# Soluble secreted proteins of human COLO 205 colorectal cancer cells (1 to 185 of 2229)

COLO 205 is a human colorectal adenocarcinoma cell line. Conditioned medium collected over 18 hours was cleared, concentrated and spun at 100,000 g. The supernatant, the soluble secretome left after vesicles are pelleted, was profiled. These cells were the untreated controls in a study of how bacterial lipopolysaccharide alters what colorectal cancer cells release.

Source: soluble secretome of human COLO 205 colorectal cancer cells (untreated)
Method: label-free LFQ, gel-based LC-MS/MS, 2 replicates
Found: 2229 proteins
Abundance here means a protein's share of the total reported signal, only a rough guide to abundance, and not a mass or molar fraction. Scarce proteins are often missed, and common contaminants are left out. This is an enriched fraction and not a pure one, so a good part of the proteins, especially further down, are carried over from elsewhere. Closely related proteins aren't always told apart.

Triosephosphate isomerase (TPI1)  2.6%, usual location: cytoplasm
Alpha-enolase (ENO1)  2.4%, usual location: cytoplasm and cell membrane
Agrin (AGRN)  1.9%, usual location: secreted and extracellular space
Regenerating islet-derived protein 4 (REG4)  1.6%, usual location: secreted
Peroxiredoxin-1 (PRDX1)  1.5%, usual location: cytoplasm and melanosome
Heat shock cognate 71 kDa protein (HSPA8)  1.4%, usual location: cytoplasm and melanosome
Peptidyl-prolyl cis-trans isomerase A (PPIA/PPIAL4A/PPIAL4D)  1.3%, usual location: cytoplasm and secreted
Heat shock protein HSP 90-beta (HSP90AB1/HSP90AB3P)  1.3%, usual location: cytoplasm and melanosome
Phosphoglycerate kinase 1 (PGK1)  1.3%, usual location: cytoplasm and cytosol
14-3-3 protein zeta/delta (YWHAZ)  1.2%, usual location: cytoplasm and melanosome
Fructose-bisphosphate aldolase A (ALDOA)  1.2%, usual location: cytoplasm and myofibril
L-lactate dehydrogenase A chain (LDHA)  1.1%, usual location: cytoplasm
Keratin, type I cytoskeletal 18 (KRT18)  1%, usual location: nucleus and cytoplasm
Pyruvate kinase PKM (PKM/PKLR)  1%, usual location: cytoplasm and nucleus
Matrilysin (MMP7)  1%, usual location: secreted and extracellular space
Prelamin-A/C (LMNA)  0.99%, usual location: nucleus and nucleoplasm
Histone H2A type 1-J (H2AC14/H2AC12/H2AC18/…)  0.98%, usual location: nucleus and chromosome
Heat shock 70 kDa protein 1A/1B (HSPA1A)  0.9%
Alpha-actinin-4 (ACTN4)  0.88%, usual location: nucleus and cytoplasm
L-lactate dehydrogenase B chain (LDHB/LDHC)  0.87%, usual location: cytoplasm and mitochondrion
Basement membrane-specific heparan sulfate proteoglycan core protein (HSPG2)  0.85%, usual location: secreted and extracellular space
Histone H4 (H4C1)  0.84%, usual location: nucleus and chromosome
Aldehyde dehydrogenase 1A1 (ALDH1A1/ALDH1A2)  0.77%, usual location: cytoplasm and cytosol
Nucleoside diphosphate kinase B (NME2)  0.76%, usual location: cytoplasm and cell projection
Heterogeneous nuclear ribonucleoproteins A2/B1 (HNRNPA2B1)  0.76%, usual location: nucleus and nucleoplasm
Galectin-3-binding protein (LGALS3BP)  0.75%, usual location: secreted and extracellular space
Peptidyl-prolyl cis-trans isomerase B (PPIB)  0.68%, usual location: virion and endoplasmic reticulum
Ubiquitin-ribosomal protein eS31 fusion protein (RPS27A/UBA52)  0.68%, usual location: cytoplasm and nucleus
Glycogen phosphorylase, brain form (PYGB)  0.66%
Cofilin-1 (CFL1)  0.66%, usual location: nucleus and cytoplasm
Profilin-1 (PFN1)  0.6%, usual location: cytoplasm and cytoskeleton
Kallikrein-6 (KLK6)  0.59%, usual location: secreted and nucleus
Moesin (MSN)  0.59%, usual location: cell membrane and cytoplasm
Kunitz-type protease inhibitor 1 (SPINT1)  0.58%, usual location: secreted and cytoplasm
Calsyntenin-1 (CLSTN1)  0.57%, usual location: postsynaptic cell membrane and endoplasmic reticulum
Transketolase (TKT)  0.57%
Histone H2B type 1-M (H2BC14/H2BC15/H2BC9/…)  0.56%, usual location: nucleus and chromosome
Heterogeneous nuclear ribonucleoprotein A1 (HNRNPA1)  0.56%, usual location: nucleus and cytoplasm
Glyceraldehyde-3-phosphate dehydrogenase (GAPDH/GAPDHS)  0.54%, usual location: cytoplasm and cytosol
Phosphatidylethanolamine-binding protein 1 (PEBP1)  0.53%, usual location: cytoplasm
Histone H3.2 (H3C15/H3-3A/H3-4/…)  0.52%, usual location: nucleus and chromosome
Elongation factor 1-alpha 1 (EEF1A1/EEF1A1P5)  0.51%, usual location: cytoplasm and nucleus
Protein disulfide-isomerase A3 (PDIA3)  0.5%, usual location: endoplasmic reticulum and melanosome
Chloride intracellular channel protein 1 (CLIC1)  0.49%, usual location: nucleus and cytoplasm
Protocadherin Fat 1 (FAT1)  0.49%, usual location: cell membrane and nucleus
Glutathione S-transferase P (GSTP1)  0.49%, usual location: cytoplasm and mitochondrion
Biglycan (BGN)  0.49%, usual location: secreted and extracellular space
14-3-3 protein epsilon (YWHAE)  0.48%, usual location: nucleus and cytoplasm
Hepatocyte growth factor receptor (MET)  0.47%, usual location: membrane and secreted
Zinc-alpha-2-glycoprotein (AZGP1)  0.45%, usual location: secreted
Cadherin-1 (CDH1)  0.45%, usual location: cell junction and adherens junction
Chondroitin sulfate proteoglycan 4 (CSPG4)  0.44%, usual location: cell membrane and apical cell membrane
Transaldolase (TALDO1)  0.44%, usual location: nucleus and cytoplasm
Phosphoglycerate mutase 1 (PGAM1/PGAM4/PGAM2)  0.44%
Heat shock protein HSP 90-alpha (HSP90AA1/HSP90AA2P/HSP90AA4P)  0.42%, usual location: nucleus and cytoplasm
Basal cell adhesion molecule (BCAM)  0.42%, usual location: cell membrane
Nucleolin (NCL)  0.41%, usual location: nucleus and nucleolus
Metalloproteinase inhibitor 1 (TIMP1)  0.41%, usual location: secreted
Glucose-6-phosphate isomerase (GPI)  0.41%, usual location: cytoplasm and secreted
Amyloid-beta precursor protein (APP)  0.4%, usual location: cell membrane and membrane
Cathepsin D (CTSD)  0.4%, usual location: lysosome and melanosome
Plectin (PLEC)  0.4%, usual location: cytoplasm and cytoskeleton
Peroxiredoxin-2 (PRDX2)  0.4%, usual location: cytoplasm
Endoplasmic reticulum chaperone BiP (HSPA5)  0.39%, usual location: endoplasmic reticulum and melanosome
Parkinson disease protein 7 (PARK7)  0.39%, usual location: cell membrane and cytoplasm
Glutaminyl-peptide cyclotransferase (QPCT)  0.39%, usual location: secreted
Kallikrein-10 (KLK10)  0.38%, usual location: secreted
Extracellular matrix organizing protein FRAS1 (FRAS1)  0.38%, usual location: cell membrane
Syntenin-1 (SDCBP)  0.36%, usual location: cell junction and focal adhesion
Elongation factor 2 (EEF2)  0.34%, usual location: cytoplasm and nucleus
Cathepsin Z (CTSZ)  0.33%, usual location: lysosome
Malate dehydrogenase, mitochondrial (MDH2)  0.31%, usual location: mitochondrion
Prosaposin (PSAP)  0.31%, usual location: lysosome and secreted
Multifunctional procollagen lysine hydroxylase and glycosyltransferase LH3 (PLOD3)  0.3%, usual location: rough endoplasmic reticulum and endoplasmic reticulum
Sulfhydryl oxidase 1 (QSOX1)  0.3%, usual location: Golgi and secreted
Fatty acid synthase (FASN)  0.29%, usual location: cytoplasm and melanosome
Endothelial protein C receptor (PROCR)  0.29%, usual location: membrane
Cystatin-C (CST3)  0.29%, usual location: secreted
High mobility group protein B1 (HMGB1/HMGB1P1)  0.28%, usual location: nucleus and chromosome
Insulin-like growth factor-binding protein 6 (IGFBP6)  0.28%, usual location: secreted
Peroxiredoxin-6 (PRDX6)  0.28%, usual location: cytoplasm and lysosome
Eukaryotic translation initiation factor 5A-1 (EIF5A/EIF5AL1/EIF5A2)  0.27%, usual location: cytoplasm and nucleus
Adenosylhomocysteinase (AHCY)  0.27%, usual location: cytoplasm and melanosome
14-3-3 protein beta/alpha (YWHAB)  0.26%, usual location: cytoplasm and melanosome
Inactive tyrosine-protein kinase 7 (PTK7)  0.25%, usual location: membrane and cell junction
Heterogeneous nuclear ribonucleoprotein D0 (HNRNPD)  0.25%, usual location: nucleus and cytoplasm
Glutathione S-transferase omega-1 (GSTO1)  0.25%, usual location: cytoplasm and cytosol
Beta-hexosaminidase subunit beta (HEXB)  0.25%, usual location: lysosome and cytoplasmic vesicle
Dipeptidyl peptidase 1 (CTSC)  0.25%, usual location: lysosome
Gelsolin (GSN/DNAI7)  0.24%, usual location: cytoplasm and cytoskeleton
Galectin-3 (LGALS3)  0.24%, usual location: cytoplasm and nucleus
NPC intracellular cholesterol transporter 2 (NPC2)  0.24%, usual location: secreted and endoplasmic reticulum
GTP-binding nuclear protein Ran (RAN)  0.24%, usual location: nucleus and cytoplasm
Filamin-B (FLNB)  0.23%, usual location: cytoplasm and cell cortex
Laminin subunit alpha-5 (LAMA5)  0.23%, usual location: secreted and extracellular space
Programmed cell death 6-interacting protein (PDCD6IP)  0.22%, usual location: cytoplasm and cytosol
Exportin-2 (CSE1L)  0.21%, usual location: cytoplasm and nucleus
Isocitrate dehydrogenase [NADP] cytoplasmic (IDH1)  0.21%, usual location: cytoplasm and cytosol
Transitional endoplasmic reticulum ATPase (VCP)  0.2%, usual location: cytoplasm and cytosol
HLA class I histocompatibility antigen, A alpha chain (HLA-A)  0.2%, usual location: cell membrane and endoplasmic reticulum
Nucleophosmin (NPM1)  0.2%, usual location: nucleus and nucleolus
Inorganic pyrophosphatase (PPA1)  0.2%, usual location: cytoplasm
Clathrin heavy chain 1 (CLTC)  0.19%, usual location: cytoplasmic vesicle membrane and membrane
Endoplasmin (HSP90B1/HSP90B2P)  0.19%, usual location: endoplasmic reticulum and sarcoplasmic reticulum lumen
Rab GDP dissociation inhibitor beta (GDI2)  0.19%, usual location: cytoplasm and membrane
Receptor-type tyrosine-protein phosphatase kappa (PTPRK)  0.19%, usual location: cell junction and adherens junction
Complement factor H (CFH/CFHR1)  0.19%, usual location: secreted
Stress-induced-phosphoprotein 1 (STIP1)  0.19%, usual location: cytoplasm and nucleus
Ephrin-B1 (EFNB1)  0.19%, usual location: cell membrane and membrane raft
Protein disulfide-isomerase (P4HB)  0.19%, usual location: endoplasmic reticulum and melanosome
Macrophage migration inhibitory factor (MIF)  0.19%, usual location: secreted and cytoplasm
Neutral alpha-glucosidase AB (GANAB)  0.19%, usual location: endoplasmic reticulum and Golgi
Spectrin alpha chain, non-erythrocytic 1 (SPTAN1)  0.19%, usual location: cytoplasm and cytoskeleton
Amyloid beta precursor like protein 2 (APLP2)  0.18%, usual location: cell membrane and nucleus
Eukaryotic initiation factor 4A-I (EIF4A1)  0.18%, usual location: cytoplasm and perinuclear region
Proliferation-associated protein 2G4 (PA2G4)  0.18%, usual location: cytoplasm and nucleus
Lactoylglutathione lyase (GLO1)  0.18%
Proteasome subunit alpha type-6 (PSMA6)  0.18%, usual location: cytoplasm and nucleus
Tubulointerstitial nephritis antigen-like (TINAGL1)  0.18%, usual location: secreted
Gamma-glutamyl hydrolase (GGH)  0.18%, usual location: secreted and extracellular space
Proteasome subunit beta type-1 (PSMB1)  0.18%, usual location: cytoplasm and nucleus
Elongation factor 1-gamma (EEF1G)  0.17%
Myosin-9 (MYH9/ACIN1)  0.17%, usual location: cytoplasm and cytoskeleton
Nucleobindin-1 (NUCB1)  0.17%, usual location: Golgi and cytoplasm
14-3-3 protein sigma (SFN)  0.17%, usual location: cytoplasm and nucleus
Low-density lipoprotein receptor (LDLR)  0.16%, usual location: cell membrane and membrane
Spliceosome RNA helicase DDX39B (DDX39B)  0.16%, usual location: nucleus and cytoplasm
Small ribosomal subunit protein eS12 (RPS12)  0.16%, usual location: cytoplasm and nucleus
Cytochrome c (CYCS)  0.16%, usual location: mitochondrion
Protein disulfide-isomerase A4 (PDIA4)  0.16%, usual location: endoplasmic reticulum and melanosome
Growth/differentiation factor 15 (GDF15)  0.15%, usual location: secreted
Creatine kinase B-type (CKB)  0.15%, usual location: cytoplasm and cytosol
Rho GDP-dissociation inhibitor 1 (ARHGDIA)  0.15%, usual location: cytoplasm
14-3-3 protein theta (YWHAQ)  0.15%, usual location: cytoplasm
Tripeptidyl-peptidase 1 (TPP1)  0.15%, usual location: lysosome and melanosome
Tropomyosin alpha-3 chain (TPM3)  0.15%, usual location: cytoplasm and cytoskeleton
Semaphorin-3A (SEMA3A)  0.15%, usual location: secreted
14-3-3 protein gamma (YWHAG)  0.15%, usual location: cytoplasm and cytosol
Fatty acid-binding protein 5 (FABP5/FABP5P3)  0.15%, usual location: cytoplasm and nucleus
Proteasome subunit alpha type-3 (PSMA3)  0.15%, usual location: cytoplasm and nucleus
Spectrin beta chain, non-erythrocytic 1 (SPTBN1)  0.15%, usual location: cytoplasm and cytoskeleton
Tubulin beta-4B chain (TUBB4B)  0.14%, usual location: cytoplasm and cytoskeleton
Proteasome subunit beta type-6 (PSMB6)  0.14%, usual location: cytoplasm and nucleus
Ubiquitin-like modifier-activating enzyme 1 (UBA1)  0.14%, usual location: cytoplasm and mitochondrion
Proteasome subunit alpha type-5 (PSMA5)  0.14%, usual location: cytoplasm and nucleus
Phosphoserine aminotransferase (PSAT1)  0.14%
Large ribosomal subunit protein uL11 (RPL12)  0.14%, usual location: cytoplasm
Ras GTPase-activating-like protein IQGAP1 (IQGAP1)  0.14%, usual location: cell membrane and nucleus
Proteasome subunit beta type-5 (PSMB5)  0.14%, usual location: cytoplasm and nucleus
Proteasome subunit alpha type-1 (PSMA1)  0.13%, usual location: cytoplasm and nucleus
Semaphorin-4B (SEMA4B)  0.13%, usual location: membrane
Procollagen-lysine,2-oxoglutarate 5-dioxygenase 1 (PLOD1)  0.13%, usual location: rough endoplasmic reticulum membrane
Insulin-like growth factor-binding protein 4 (IGFBP4)  0.13%, usual location: secreted
Desmoglein-2 (DSG2)  0.13%, usual location: cell membrane and cell junction
Progranulin (GRN)  0.13%, usual location: secreted and lysosome
Syndecan-4 (SDC4)  0.13%, usual location: membrane and secreted
Small nuclear ribonucleoprotein Sm D2 (SNRPD2)  0.13%, usual location: cytoplasm and cytosol
Metalloproteinase inhibitor 2 (TIMP2)  0.13%, usual location: secreted
10 kDa heat shock protein, mitochondrial (HSPE1)  0.12%, usual location: mitochondrion
Transgelin-2 (TAGLN2/TAGLN3)  0.12%
Anterior gradient protein 2 homolog (AGR2)  0.12%, usual location: secreted and endoplasmic reticulum
Lupus La protein (SSB)  0.12%, usual location: nucleus
Small ribosomal subunit protein uS2 (RPSA)  0.12%, usual location: cell membrane and cytoplasm
Glucose-6-phosphate 1-dehydrogenase (G6PD)  0.12%, usual location: cytoplasm and cytosol
Laminin subunit gamma-1 (LAMC1)  0.12%, usual location: secreted and extracellular space
Proteasome subunit alpha type-7 (PSMA7/PSMA8)  0.12%, usual location: cytoplasm and nucleus
S-methyl-5'-thioadenosine phosphorylase (MTAP)  0.12%, usual location: cytoplasm and nucleus
Proteasome subunit beta type-2 (PSMB2)  0.12%, usual location: cytoplasm and nucleus
Beta-1,3-galactosyl-O-glycosyl-glycoprotein beta-1,6-N-acetylglucosaminyltransferase 3 (GCNT3)  0.12%, usual location: Golgi
Laminin subunit beta-1 (LAMB1)  0.12%, usual location: secreted and extracellular space
Heterogeneous nuclear ribonucleoprotein K (HNRNPK)  0.12%, usual location: cytoplasm and nucleus
Calumenin (CALU)  0.11%, usual location: endoplasmic reticulum and Golgi
Heat shock protein 105 kDa (HSPH1)  0.11%, usual location: cytoplasm
Ezrin (EZR)  0.11%, usual location: apical cell membrane and cell projection
Protein S100-A6 (S100A6)  0.11%, usual location: nucleus and cytoplasm
Large ribosomal subunit protein uL1 (RPL10A)  0.11%, usual location: cytoplasm
Malate dehydrogenase, cytoplasmic (MDH1)  0.11%, usual location: cytoplasm and cytosol
Beta-hexosaminidase subunit alpha (HEXA)  0.11%, usual location: lysosome
Junctional adhesion molecule A (F11R)  0.11%, usual location: cell junction and tight junction
Heterogeneous nuclear ribonucleoprotein Q (SYNCRIP)  0.11%, usual location: cytoplasm and microsome
Ribonuclease T2 (RNASET2)  0.11%, usual location: secreted and lysosome
Importin subunit beta-1 (KPNB1)  0.11%, usual location: cytoplasm and nucleus
Fructose-bisphosphate aldolase C (ALDOC)  0.11%
Plasma serine protease inhibitor (SERPINA5)  0.11%, usual location: secreted and extracellular space
Protein SET (SET)  0.1%, usual location: cytoplasm and cytosol

Alongside abundant glycolytic enzymes and chaperones, which commonly reach conditioned medium through leakage or vesicle-independent release, the list holds secreted and shed proteins typical of intestinal epithelium. These include agrin, REG4, matrilysin (MMP7), kallikrein-6 and the perlecan core protein HSPG2.